== Eif2b3, Translation initiation factor eIF2B subunit gamma, Rattus norvegicus [P70541] ==

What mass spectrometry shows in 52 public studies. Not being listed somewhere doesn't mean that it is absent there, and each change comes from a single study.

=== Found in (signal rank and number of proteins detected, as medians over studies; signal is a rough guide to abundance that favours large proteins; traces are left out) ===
* PC12 cells | no. 890 of 3600 (3 studies, 730 to 1500)
* primitive heart tube | no. 1700 of 7100 (1 study)
* INS-1E cells | no. 1600 of 6300 (2 studies, 1100 to 2000)
* heart primordium | no. 1700 of 7200 (1 study)
* INS-1 cells | no. 1500 of 5000 (1 study)
* INS-1 832/13 cells | no. 1200 of 3200 (1 study)
* prostate | no. 1400 of 3900 (1 study)
* spermatids | no. 1500 of 4200 (1 study)
* NR8383 cells | no. 1900 of 6000 (1 study)
* cardiomyocytes | no. 1900 of 5500 (1 study)
* spermatocytes | no. 1700 of 4300 (1 study)
* spinal cord | no. 2300 of 6200 (3 studies, 860 to 2300)
* bone marrow mesenchymal stromal cells | no. 2500 of 7300 (1 study)
* lateral septum | no. 1800 of 3800 (1 study)
* testis | no. 1600 of 3000 (4 studies, 1300 to 2300)
* lung | no. 2600 of 7600 (2 studies, 2000 to 3200)
* heart ventricle | no. 1400 of 2100 (1 study)
* R28 cells | no. 2000 of 4200 (1 study)
* kidney | no. 2400 of 6200 (4 studies, 1900 to 3200)
* frontal cortex | no. 2500 of 5800 (2 studies, 2100 to 2900)
* spleen | no. 1700 of 2600 (1 study)
* ovary | no. 1700 of 2400 (1 study)
* cortical neurons | no. 2300 of 4700 (1 study)
* RCS cells | no. 2000 of 3400 (1 study)
* cerebellar white matter | no. 2500 of 4900 (1 study)
* submandibular gland | no. 2500 of 4700 (1 study)
* liver | no. 2300 of 3900 (4 studies, 1700 to 2700)
* cerebellum molecular layer | no. 2700 of 5100 (1 study)
* Sertoli cells | no. 2500 of 4400 (1 study)
* right ventricle | no. 2800 of 5300 (1 study)
* oligodendrocyte precursor cells | no. 2300 of 3400 (1 study)
* hippocampus | no. 3200 of 6800 (4 studies, 3200 to 4000)
* skeletal muscle | no. 2300 of 3400 (1 study)
* left ventricle | no. 2900 of 5400 (1 study)
* left atrium | no. 3000 of 5600 (1 study)
* brain | no. 2300 of 3300 (3 studies, 1700 to 3200)
* cultured neuronal cells | no. 3300 of 6300 (1 study)
* heart | no. 3100 of 5500 (4 studies, 1700 to 3600)
* neurointermediate lobe of pituitary | no. 3600 of 7400 (2 studies, 3400 to 3900)
* right atrium | no. 3200 of 5700 (1 study)

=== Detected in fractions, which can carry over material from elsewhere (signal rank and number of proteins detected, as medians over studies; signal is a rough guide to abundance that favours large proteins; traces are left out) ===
* INS-1E cells, cytoplasm | no. 1100 of 6800 (1 study)

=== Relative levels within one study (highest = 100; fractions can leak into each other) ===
* fractions of INS-1E cells: cytoplasm 100, whole 36, membranes 18, nucleus 3

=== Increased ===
* membrane-enriched fraction of rat L6 myoblast cell line differentiated into myotubes; 3 days of differentiation vs undifferentiated myoblasts: 1.7-fold (n=3)
* membrane-enriched fraction of rat L6 myoblast cell line differentiated into myotubes; 7-day myotubes vs undifferentiated myoblasts: 2.2-fold (n=3)

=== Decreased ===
* angiotumoroids of primary rat breast tumor cells co-cultured with adipose-derived microvascular fragments in low-attachment culture vs spheroids of primary rat breast tumor cells grown in low-attachment culture; angiotumoroid (tumor cells plus microvascular fragments) vs tumor cell spheroid: 1.8-fold (n=4)

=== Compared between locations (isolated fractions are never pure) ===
* femoral bone tissue of rats; defect callus with scaffold vs contralateral bone, diabetic rats, 21 days: 1.4-fold lower (n=4)
* Rattus norvegicus INS-1E cells; cytoplasm vs total lysate: 2.1-fold higher (n=3)
* Rattus norvegicus INS-1E cells; membrane fraction vs total lysate: 2.5-fold lower (n=3)
* Rattus norvegicus INS-1E cells; nucleus vs total lysate: 11-fold lower (n=3)
* Rattus norvegicus; testis vs kidney: 1.9-fold higher (n=4)